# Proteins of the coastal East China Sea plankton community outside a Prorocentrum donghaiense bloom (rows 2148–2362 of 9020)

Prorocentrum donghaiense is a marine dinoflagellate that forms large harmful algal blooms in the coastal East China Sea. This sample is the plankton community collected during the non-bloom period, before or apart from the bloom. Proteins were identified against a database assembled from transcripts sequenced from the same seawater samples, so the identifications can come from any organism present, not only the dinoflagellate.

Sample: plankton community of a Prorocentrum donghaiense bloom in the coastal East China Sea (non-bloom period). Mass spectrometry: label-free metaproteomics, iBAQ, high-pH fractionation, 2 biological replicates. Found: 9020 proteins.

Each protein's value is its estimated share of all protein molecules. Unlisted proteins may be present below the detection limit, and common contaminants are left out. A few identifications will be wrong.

| gene or accession | description | organism | abundance (ppm) | detected in |
| --- | --- | --- | --- | --- |
| CL2157.Contig6_All | 1-207 21 641 fucoxanthin chlorophyll a /c binding protein | Heterosigma akashiwo | 46 | 2/2 |
| CL12293.Contig4_All | 1-240 207 926 hypothetical protein AURANDRAFT_31368 | Aureococcus anophagefferens | 46 | 2/2 |
| CL31434.Contig6_All | 1-367 81 1181 hypothetical protein GUITHDRAFT_154874 | Guillardia theta | 46 | 2/2 |
| Unigene6473_All | 1-238 116 829 predicted protein | Thalassiosira pseudonana | 46 | 2/2 |
| CL51564.Contig2_All | 1-338 65 1078 class II fructose-1,6-bisphosphate aldolase | Pyrocystis lunula | 46 | 2/2 |
| Unigene102590_All |  |  | 46 | 2/2 |
| Unigene79086_All | 1-231 129 821 conserved unknown protein | Ectocarpus siliculosus | 46 | 2/2 |
| CL49236.Contig1_All | 1-266 30 827 predicted protein | Phaeodactylum tricornutum | 46 | 2/2 |
| CL68147.Contig2_All | 1-651 93 2045 PREDICTED: myosin-2 heavy chain-like | Solanum tuberosum | 46 | 2/2 |
| CL67888.Contig1_All | 1-92 24 299 unknown | Medicago truncatula | 46 | 2/2 |
| Unigene18948_All | 60S ribosomal protein L14 | Griffithsia japonica | 46 | 1/2 |
| CL19629.Contig2_All | 1-114 82 423 predicted protein | Micromonas sp. RCC299 | 46 | 2/2 |
| CL6168.Contig1_All | 1-268 85 888 hypothetical protein GUITHDRAFT_108818 | Guillardia theta | 46 | 2/2 |
| Unigene169884_All | 1-293 66 944 30S ribosomal protein SAe | Saprolegnia diclina | 46 | 2/2 |
| Unigene124767_All_3 |  |  | 46 | 2/2 |
| CL1681.Contig7_All | 1-441 47 1369 plastid protein NAP50 | Alexandrium affine | 46 | 2/2 |
| Unigene128473_All | 1-599 60 1856 hypothetical protein VOLCADRAFT_79034 | Volvox carteri | 46 | 2/2 |
| Unigene28918_All | 1-172 109 624 hypothetical protein GUITHDRAFT_166930 | Guillardia theta | 46 | 2/2 |
| Unigene64756_All | 1-286 2 859 hypothetical protein GUITHDRAFT_113862 | Guillardia theta | 46 | 2/2 |
| CL26965.Contig4_All | 1-197 183 773 Proteasome subunit beta type-6 | Nicotiana tabacum | 46 | 2/2 |
| Unigene91540_All |  | Physcomitrella patens | 46 | 2/2 |
| CL30761.Contig3_All | 1-235 7 711 hypothetical protein EMIHUDRAFT_104093 | Emiliania huxleyi | 46 | 2/2 |
| Unigene139575_All | 1-139 237 653 hypothetical protein EMIHUDRAFT_349928 | Emiliania huxleyi | 46 | 2/2 |
| CL3625.Contig1_All | 1-733 394 2592 hypothetical protein GUITHDRAFT_84453 | Guillardia theta | 45 | 2/2 |
| Unigene162975_All | 1-238 44 757 predicted protein | Hordeum vulgare | 45 | 2/2 |
| CL22214.Contig1_All | 1-99 121 417 hypothetical protein EMIHUDRAFT_59448, partial | Emiliania huxleyi | 45 | 2/2 |
| Unigene61603_All | 1-208 106 729 unknown protein | Heterocapsa triquetra | 45 | 1/2 |
| CL48518.Contig5_All | 1-617 159 2009 PREDICTED: microtubule-associated protein futsch-like | Cicer arietinum | 45 | 2/2 |
| Unigene159273_All | 1-252 91 846 threonine endopeptidase | Alexandrium fundyense | 45 | 2/2 |
| Unigene400098_All |  |  | 45 | 2/2 |
| CL9583.Contig2_All | 1-265 383 1177 hypothetical protein AURANDRAFT_72053 | Aureococcus anophagefferens | 45 | 2/2 |
| Unigene279465_All | 1-465 69 1463 F-type H+-transporting ATPase subunit beta | Galdieria sulphuraria | 45 | 2/2 |
| CL53966.Contig1_All | 1-360 64 1143 glutamine synthetase family protein | Populus trichocarpa | 45 | 2/2 |
| Unigene282806_All | ATP synthase subunit beta, mitochondrial | Chlamydomonas reinhardtii | 45 | 2/2 |
| CL17659.Contig4_All | 1-1579 144 4880 predicted protein | Physcomitrella patens | 45 | 2/2 |
| Unigene46487_All | 1-121 83 445 mitochondrial glycine cleavage system H-like protein 1 | Karlodinium veneficum | 45 | 2/2 |
| Unigene187250_All | 1-431 89 1381 hypothetical protein GUITHDRAFT_69845 | Guillardia theta | 45 | 2/2 |
| Unigene128931_All | 1-556 336 2003 hypothetical protein GUITHDRAFT_84932 | Guillardia theta | 45 | 2/2 |
| CL45545.Contig2_All | 1-195 73 657 hypothetical protein THAPSDRAFT_39622 | Thalassiosira pseudonana | 45 | 1/2 |
| Unigene146201_All | 1-186 29 586 small subunit ribosomal protein S9e, cytoplasmic | Guillardia theta | 45 | 2/2 |
| Unigene188359_All | 1-658 20 1993 hypothetical protein PHYSODRAFT_349562 | Phytophthora sojae | 45 | 2/2 |
| Unigene77107_All | 1-154 1 462 light-harvesting protein, partial | Symbiodinium sp. C3 | 45 | 2/2 |
| Unigene261774_All |  |  | 45 | 2/2 |
| Unigene116897_All |  |  | 45 | 1/2 |
| CL61103.Contig1_All |  |  | 45 | 2/2 |
| CL13576.Contig2_All | 1-334 62 1063 cysteine protease 1 | Noctiluca scintillans | 45 | 1/2 |
| CL67083.Contig1_All | 1-163 65 553 predicted protein | Thalassiosira pseudonana | 45 | 2/2 |
| Unigene440052_All | 1-66 176 373 hypothetical protein THAOC_04277 | Thalassiosira oceanica | 45 | 2/2 |
| Unigene458230_All |  |  | 45 | 2/2 |
| Unigene128578_All | 1-93 6 284 ribosomal protein S10 | Amphidinium carterae | 45 | 2/2 |
| Unigene182276_All | 1-197 87 677 hypothetical protein GUITHDRAFT_68676 | Guillardia theta | 45 | 2/2 |
| CL23986.Contig1_All | 1-565 12 1706 predicted protein | Micromonas pusilla | 45 | 2/2 |
| CL20012.Contig2_All | 1-117 6 356 light-harvesting protein, partial | Symbiodinium sp. C3 | 45 | 2/2 |
| CL60841.Contig2_All | 1-352 104 1159 chloroplast soluble peridinin-chlorophyll a-binding protein precursor | Symbiodinium microadriaticum | 45 | 2/2 |
| CL12266.Contig2_All | 1-743 25 2253 bardet-biedl syndrome 7 | Micromonas sp. RCC299 | 45 | 2/2 |
| Unigene177953_All | 1-235 74 778 hypothetical protein isoform 1 | Galdieria sulphuraria | 45 | 2/2 |
| Unigene347419_All |  |  | 45 | 2/2 |
| CL9306.Contig8_All | 1-451 89 1441 hypothetical protein SELMODRAFT_90860 | Selaginella moellendorffii | 45 | 2/2 |
| CL22063.Contig4_All | 1-325 197 1171 sterol methytransferase | Micromonas sp. RCC299 | 45 | 2/2 |
| CL38264.Contig4_All | 1-357 56 1126 peridinin chlorophyll-a binding protein | Symbiodinium sp. CS-156-b1 | 45 | 2/2 |
| CL30497.Contig3_All | 1-238 91 804 hypothetical protein PHAVU_003G264300g | Phaseolus vulgaris | 44 | 2/2 |
| Unigene154529_All | 1-272 33 848 hypothetical protein THAOC_32592 | Thalassiosira oceanica | 44 | 2/2 |
| CL5884.Contig1_All | 1-192 408 983 unknown | Prorocentrum minimum | 44 | 2/2 |
| Unigene175613_All | 1-357 43 1113 predicted protein | Bathycoccus prasinos | 44 | 2/2 |
| Unigene81509_All |  |  | 44 | 2/2 |
| CL9656.Contig6_All |  | Oryza sativa | 44 | 1/2 |
| CL27780.Contig3_All | 1-114 165 506 predicted protein | Hordeum vulgare | 44 | 2/2 |
| CL741.Contig1_All | 1-111 2 334 G-strand telomere-binding protein | Prorocentrum minimum | 44 | 2/2 |
| CL16680.Contig6_All | 1-99 71 367 10 kDa chaperonin | Auxenochlorella protothecoides | 44 | 2/2 |
| CL17953.Contig2_All |  |  | 44 | 2/2 |
| CL6914.Contig1_All | 1-341 89 1111 eukaryotic translation initiation factor 3 subunit 2 | Heterocapsa rotundata | 44 | 2/2 |
| Unigene104664_All | 1-450 114 1463 mitochondrial citrate synthase-like protein 1 | Karlodinium veneficum | 44 | 2/2 |
| CL38105.Contig2_All | 1-643 175 2103 P-loop containing nucleoside triphosphate hydrolase | Ostreococcus tauri | 44 | 2/2 |
| CL4535.Contig7_All | 1-229 103 789 cyclophilin-like protein | Pfiesteria piscicida | 44 | 2/2 |
| CL60538.Contig2_All | 1-284 55 906 hypothetical protein EMIHUDRAFT_356503 | Emiliania huxleyi | 44 | 2/2 |
| Unigene155459_All | 1-125 1 375 protein disulfide-isomerase domain | Phytophthora parasitica | 44 | 2/2 |
| CL16997.Contig2_All | 1-186 50 607 RL9, ribosomal protein 9 | Thalassiosira pseudonana | 44 | 2/2 |
| Unigene181984_All | 1-177 306 836 hypothetical protein EMIHUDRAFT_112694 | Emiliania huxleyi | 44 | 2/2 |
| CL40548.Contig2_All | 1-179 297 833 hypothetical protein PPTG_14541 | Phytophthora parasitica | 44 | 2/2 |
| Unigene33022_All |  |  | 44 | 2/2 |
| CL10014.Contig5_All | 1-807 341 2761 hypothetical protein H310_09146 | Aphanomyces invadans | 44 | 1/2 |
| CL164.Contig13_All | 1-430 698 1987 polyprotein | Heterocapsa triquetra | 44 | 2/2 |
| RPS12 | 1-118 91 444 40S ribosomal protein S12 | Cyanophora paradoxa | 44 | 2/2 |
| Unigene441644_All | 1-101 80 382 hypothetical protein PHYSODRAFT_504172 | Phytophthora sojae | 44 | 2/2 |
| Unigene487429_All |  |  | 44 | 2/2 |
| CL214.Contig29_All | 1-710 2 2131 ribulose 1,5-bisphosphate carboxylase oxygenase form II | Prorocentrum minimum | 44 | 2/2 |
| Unigene454491_All | 1-96 4 291 protein fucoxanthin chlorophyll a/c protein | Phaeodactylum tricornutum | 44 | 2/2 |
| Unigene290738_All | 1-336 13 1020 Citrate synthase 2, peroxisomal | Aegilops tauschii | 44 | 2/2 |
| Unigene238864_All | 1-94 45 326 tubulin beta | Thalassiosira pseudonana | 44 | 2/2 |
| CL67484.Contig10_All | 1-330 1210 2199 hypothetical protein EMIHUDRAFT_362889 | Emiliania huxleyi | 44 | 2/2 |
| Unigene62194_All | 1-235 133 837 hypothetical protein EMIHUDRAFT_119265 | Emiliania huxleyi | 44 | 2/2 |
| Unigene60221_All | 1-192 86 661 light harvesting protein | Emiliania huxleyi | 44 | 2/2 |
| Unigene463022_All | 1-225 48 722 hypothetical protein GUITHDRAFT_96539 | Guillardia theta | 44 | 2/2 |
| Unigene153214_All | 1-185 5 559 hypothetical protein THAOC_02614 | Thalassiosira oceanica | 44 | 2/2 |
| Unigene152402_All | 1-280 13 852 hypothetical protein THAOC_34910 | Thalassiosira oceanica | 44 | 2/2 |
| Unigene526567_All | 1-144 96 527 multiprotein bridging factor type 1 | Pfiesteria piscicida | 44 | 1/2 |
| Unigene142161_All | 1-155 159 623 hypothetical protein EMIHUDRAFT_109609 | Emiliania huxleyi | 44 | 2/2 |
| Unigene21516_All | 1-466 254 1651 hypothetical protein F441_18056 | Phytophthora parasitica | 43 | 1/2 |
| Unigene62868_All | 1-182 158 703 PREDICTED: nucleophosmin | Pyrus x | 43 | 2/2 |
| Unigene24948_All | 1-590 77 1846 hypothetical protein SPRG_12923 | Saprolegnia parasitica | 43 | 2/2 |
| Unigene63310_All | 1-254 21 782 hypothetical protein GUITHDRAFT_150723, partial | Guillardia theta | 43 | 2/2 |
| Unigene321944_All | 1-87 19 279 hypothetical protein Esi_0395_0015 | Ectocarpus siliculosus | 43 | 2/2 |
| CL35861.Contig3_All | 1-217 15 665 light-harvesting Chl a protein 12 | Guillardia theta | 43 | 2/2 |
| Unigene28608_All_1 |  |  | 43 | 2/2 |
| Unigene191420_All | 1-424 134 1405 hypothetical protein GUITHDRAFT_164584 | Guillardia theta | 43 | 2/2 |
| Unigene183910_All | 1-45 131 265 pyruvate kinase | Phytophthora sojae | 43 | 2/2 |
| Unigene156570_All | 1-532 116 1711 hypothetical protein EMIHUDRAFT_422478 | Emiliania huxleyi | 43 | 2/2 |
| Unigene124072_All | 1-224 2 673 selenoprotein, partial | Aureococcus anophagefferens | 43 | 2/2 |
| Unigene363_All | 1-194 1 582 chloroplast soluble peridinin-chlorophyll a-binding protein precursor | Symbiodinium microadriaticum | 43 | 2/2 |
| Unigene511_All | 1-269 85 891 pyruvate kinase | Dictyopteris undulata | 43 | 2/2 |
| CL32915.Contig5_All | 1-197 2 592 chloroplast translation factor Ts | Heterocapsa triquetra | 43 | 2/2 |
| CL2551.Contig3_All |  |  | 43 | 2/2 |
| CL24017.Contig4_All | 1-395 69 1253 predicted protein | Bathycoccus prasinos | 43 | 2/2 |
| CL10761.Contig3_All | 1-611 103 1935 unnamed protein product | Albugo candida | 43 | 2/2 |
| CL2157.Contig10_All | 1-210 17 646 fucoxanthin chlorophyll a /c binding protein | Heterosigma akashiwo | 43 | 2/2 |
| CL28937.Contig2_All | 1-352 53 1108 mitochondrial ubiquinol cytochrome c reductase reiske Fe-S | Karlodinium veneficum | 43 | 2/2 |
| Unigene195814_All |  |  | 43 | 2/2 |
| CL5518.Contig2_All | 1-396 9 1196 hypothetical protein THAOC_31113 | Thalassiosira oceanica | 43 | 2/2 |
| Unigene102320_All |  |  | 43 | 2/2 |
| Unigene99632_All |  | Crypthecodinium cohnii | 43 | 2/2 |
| CL28554.Contig4_All | 1-294 528 1409 cysteine protease 1 | Noctiluca scintillans | 43 | 2/2 |
| Unigene117116_All | 1-360 3 1082 hypothetical protein EMIHUDRAFT_420962 | Emiliania huxleyi | 43 | 2/2 |
| Unigene148605_All | 60S ribosomal protein L27 | Pyrobotrys stellata | 43 | 2/2 |
| Unigene161354_All | 1-86 91 348 PREDICTED: transcription elongation factor 1 homolog isoform 1 | Fragaria vesca | 43 | 1/2 |
| Unigene521834_All | 1-95 6 290 acetyl-CoA carboxylase | Cyclotella cryptica | 43 | 1/2 |
| CL17693.Contig4_All | 1-246 6 743 PREDICTED: DEAD-box ATP-dependent RNA helicase 37-like | Nicotiana tomentosiformis | 43 | 2/2 |
| Unigene1806_All | 1-608 218 2041 unnamed protein product | Blastocystis hominis | 43 | 2/2 |
| CL19523.Contig3_All |  |  | 43 | 2/2 |
| Unigene4119_All | 1-163 52 540 PREDICTED: protein MEI2-like 2-like isoform X5 | Cicer arietinum | 43 | 2/2 |
| Unigene90317_All | 1-330 296 1285 putative arginine kinase | Emiliania huxleyi | 43 | 2/2 |
| CL18016.Contig1_All | 1-224 12 683 fucoxanthin chlorophyll a/c protein, deviant | Phaeodactylum tricornutum | 43 | 2/2 |
| CL5281.Contig2_All | 1-681 125 2167 unnamed protein product | Blastocystis hominis | 42 | 2/2 |
| Unigene421519_All | 1-173 71 589 hypothetical protein THAPSDRAFT_24769 | Thalassiosira pseudonana | 42 | 1/2 |
| CL27166.Contig4_All |  |  | 42 | 2/2 |
| CL37772.Contig1_All |  |  | 42 | 2/2 |
| Unigene45964_All | 1-232 236 931 hypothetical protein H310_02814 | Aphanomyces invadans | 42 | 2/2 |
| CL1163.Contig16_All | 1-359 53 1129 class II fructose-1,6-bisphosphate aldolase | Pyrocystis lunula | 42 | 2/2 |
| Unigene15221_All |  |  | 42 | 2/2 |
| CL36946.Contig1_All | 1-266 61 858 60S ribosomal protein L7a | Zea mays | 42 | 2/2 |
| CL3359.Contig5_All | 1-208 209 832 conserved unknown protein | Ectocarpus siliculosus | 42 | 2/2 |
| Unigene153853_All | 1-253 28 786 hypothetical protein THAOC_13085 | Thalassiosira oceanica | 42 | 2/2 |
| CL66645.Contig1_All | 1-167 2 502 predicted protein | Thalassiosira pseudonana | 42 | 2/2 |
| Unigene100172_All | 1-390 32 1201 predicted protein | Physcomitrella patens | 42 | 2/2 |
| Unigene63074_All | 1-340 128 1147 histone-arginine methyltransferase CARM1 | Saprolegnia diclina | 42 | 1/2 |
| CL281.Contig6_All | 1-125 4 378 Ribosomal protein L5A, component of cytosolic 80S ribosome and 60S large subunit | Ostreococcus lucimarinus | 42 | 2/2 |
| Unigene6284_All | 1-339 107 1123 hypothetical protein EMIHUDRAFT_204146 | Emiliania huxleyi | 42 | 2/2 |
| Unigene117589_All | 1-211 193 825 hypothetical protein AURANDRAFT_30097, partial | Aureococcus anophagefferens | 42 | 2/2 |
| Unigene79438_All | 1-637 17 1927 predicted protein | Micromonas sp. RCC299 | 42 | 2/2 |
| CL46570.Contig9_All | 1-141 2 424 plastid C1 class II fructose bisphosphate aldolase | Heterocapsa triquetra | 42 | 2/2 |
| CL23350.Contig2_All | 1-363 105 1193 hypothetical protein EMIHUDRAFT_64403 | Emiliania huxleyi | 42 | 2/2 |
| CL68709.Contig5_All | 1-415 56 1300 predicted protein | Physcomitrella patens | 42 | 1/2 |
| CL451.Contig4_All | 1-334 58 1059 glyceraldehyde 3-phosphate dehydrogenase, partial | Isochrysis galbana | 42 | 2/2 |
| CL16276.Contig4_All | 1-665 644 2638 putative chloroplast 1-hydroxy-2-methyl-2-(E)-butenyl-4-diphosphate synthase precursor | Chlamydomonas reinhardtii | 42 | 2/2 |
| CL18354.Contig4_All | 1-143 25 453 predicted protein | Phaeodactylum tricornutum | 42 | 2/2 |
| CL20421.Contig3_All | 1-370 526 1635 hypothetical protein AURANDRAFT_70874 | Aureococcus anophagefferens | 42 | 2/2 |
| Unigene26027_All | 1-490 58 1527 hypothetical protein VOLCADRAFT_80433 | Volvox carteri | 42 | 2/2 |
| CL7559.Contig1_All | 1-841 100 2622 Heat shock 70 kDa protein 15 | Morus notabilis | 42 | 2/2 |
| CL51886.Contig1_All |  |  | 42 | 2/2 |
| Unigene491677_All | 1-356 33 1100 hypothetical protein GUITHDRAFT_156191 | Guillardia theta | 42 | 2/2 |
| CL31592.Contig4_All | 1-316 475 1422 hypothetical protein POPTR_0001s01930g | Populus trichocarpa | 42 | 2/2 |
| Unigene525652_All |  |  | 42 | 2/2 |
| CL4024.Contig7_All | 1-110 4 333 chloroplast photosystem II 12 kDa extrinsic protein | Heterocapsa triquetra | 42 | 2/2 |
| Unigene101503_All |  |  | 42 | 2/2 |
| Unigene156569_All | 1-534 100 1701 hypothetical protein EMIHUDRAFT_422478 | Emiliania huxleyi | 41 | 2/2 |
| Unigene181332_All | 1-186 238 795 hypothetical protein EMIHUDRAFT_227731 | Emiliania huxleyi | 41 | 2/2 |
| Unigene292031_All | 1-241 46 768 predicted protein | Phaeodactylum tricornutum | 41 | 2/2 |
| CL58287.Contig1_All | 1-144 199 630 hypothetical protein EMIHUDRAFT_221703 | Emiliania huxleyi | 41 | 2/2 |
| CL12426.Contig1_All | 1-195 64 648 pt17531-like protein | Thalassiosira pseudonana | 41 | 2/2 |
| CL7904.Contig1_All | 1-600 233 2032 hypothetical protein CHLREDRAFT_178937 | Chlamydomonas reinhardtii | 41 | 2/2 |
| Unigene830_All | 1-179 2 538 ribulose 1,5-bisphosphate carboxylase oxygenase form II | Prorocentrum minimum | 41 | 2/2 |
| CL16109.Contig1_All |  |  | 41 | 2/2 |
| CL59493.Contig2_All | 1-392 105 1280 galactokinase | Galdieria sulphuraria | 41 | 2/2 |
| Unigene21796_All | 1-196 205 792 2-C-methyl-D-erythritol 2,4-cyclodiphosphate synthase | Nannochloropsis gaditana | 41 | 2/2 |
| CL12657.Contig2_All | 1-201 3 605 prefoldin subunit 3, putative | Phytophthora infestans | 41 | 2/2 |
| CL4571.Contig2_All | 1-239 41 757 predicted protein | Ostreococcus lucimarinus | 41 | 2/2 |
| Unigene142027_All | 1-511 52 1584 predicted protein | Micromonas sp. RCC299 | 41 | 2/2 |
| CL45142.Contig2_All | 1-275 223 1047 light-harvesting protein, partial | Symbiodinium sp. C3 | 41 | 2/2 |
| Unigene85049_All | 1-120 75 434 predicted protein | Bathycoccus prasinos | 41 | 2/2 |
| Unigene60865_All | 1-476 149 1576 hypothetical protein VOLCADRAFT_80433 | Volvox carteri | 41 | 2/2 |
| Unigene156369_All | 1-220 1000 1659 ATP sulfurylase | Coccomyxa subellipsoidea | 41 | 2/2 |
| Unigene146476_All | 1-151 42 494 hypothetical protein SELMODRAFT_440805 | Selaginella moellendorffii | 41 | 2/2 |
| CL47793.Contig2_All |  |  | 41 | 2/2 |
| CL50311.Contig1_All | 1-581 72 1814 predicted protein | Micromonas sp. RCC299 | 41 | 2/2 |
| Unigene5913_All |  |  | 41 | 2/2 |
| Unigene3438_All | 1-163 137 625 mitochondrial cytochrome c oxidase subunit 2a | Karlodinium veneficum | 41 | 2/2 |
| CL32243.Contig4_All | 1-653 78 2036 predicted protein, partial | Ostreococcus lucimarinus | 41 | 2/2 |
| Unigene31417_All | 1-145 32 466 hypothetical protein EMIHUDRAFT_417676 | Emiliania huxleyi | 41 | 2/2 |
| CL276.Contig1_All | 1-176 40 567 predicted protein | Hordeum vulgare | 41 | 2/2 |
| CL1561.Contig4_All | 1-107 61 381 histone-like protein | Lingulodinium polyedrum | 41 | 2/2 |
| CL25086.Contig1_All | 1-182 29 574 predicted protein | Thalassiosira pseudonana | 41 | 2/2 |
| Unigene104174_All | 1-395 74 1258 mitochondrial acetylornithine aminotransferase | Karlodinium veneficum | 41 | 2/2 |
| Unigene102114_All | 1-173 91 609 Vacuolar protein sorting-associated protein 25 | Auxenochlorella protothecoides | 41 | 2/2 |
| Unigene468079_All | 1-186 24 581 hypothetical protein, variant 2 | Aphanomyces astaci | 41 | 2/2 |
| Unigene32715_All | 1-239 4 720 hypothetical protein EUTSA_v10004838mg | Eutrema salsugineum | 41 | 2/2 |
| CL40972.Contig3_All | 1-624 110 1981 unnamed protein product | Chondrus crispus | 41 | 2/2 |
| Unigene10232_All | 1-532 59 1654 T-complex protein 1 subunit beta | Bathycoccus prasinos | 41 | 2/2 |
| CL45236.Contig2_All |  |  | 41 | 2/2 |
| Unigene79483_All | 1-268 67 870 hypothetical protein EMIHUDRAFT_356503 | Emiliania huxleyi | 41 | 2/2 |
| Unigene24647_All | 1-474 3 1424 unnamed protein product | Blastocystis hominis | 40 | 2/2 |
| CL68240.Contig2_All | 1-357 88 1158 peridin-chlorophyll a protein precursor | Amphidinium carterae | 40 | 2/2 |
| Unigene160781_All | 1-214 46 687 hypothetical protein EMIHUDRAFT_439151 | Emiliania huxleyi | 40 | 2/2 |
| Unigene81258_All | 1-172 203 718 high mobility group family B protein | Micromonas pusilla | 40 | 2/2 |
| CL25395.Contig2_All | 1-118 3 356 conserved unknown protein | Ectocarpus siliculosus | 40 | 2/2 |
| CL20415.Contig1_All | 1-123 24 392 unknown | Zea mays | 40 | 2/2 |
| CL32915.Contig4_All | 1-254 3 764 chloroplast translation factor Ts | Heterocapsa triquetra | 40 | 2/2 |
| CL41139.Contig1_All | 1-245 118 852 hypothetical protein AURANDRAFT_34319, partial | Aureococcus anophagefferens | 40 | 2/2 |
| CL54716.Contig2_All | 1-302 352 1257 hypothetical protein AURANDRAFT_61323 | Aureococcus anophagefferens | 40 | 2/2 |
| CL47585.Contig2_All | 1-244 1237 1968 erythrocyte-binding protein MAEBL-like | Prorocentrum minimum | 40 | 1/2 |
| CL32929.Contig1_All | 1-427 155 1435 putative sucrose-H+ symporter | Datisca glomerata | 40 | 2/2 |
| Unigene148612_All | 1-198 11 604 hypothetical protein PRUPE_ppa011819mg | Prunus persica | 40 | 2/2 |
| RPS13 | 1-151 4 456 40S ribosomal protein S13 | Glycine max | 40 | 2/2 |
| Unigene162944_All | 1-232 3 698 conserved unknown protein | Ectocarpus siliculosus | 40 | 2/2 |
| Unigene579184_All | 1-101 3 305 predicted protein | Phaeodactylum tricornutum | 40 | 2/2 |
| Unigene715253_All |  |  | 40 | 2/2 |
| CL33093.Contig4_All | 1-396 34 1221 hypothetical protein MTR_2g084670 | Medicago truncatula | 40 | 2/2 |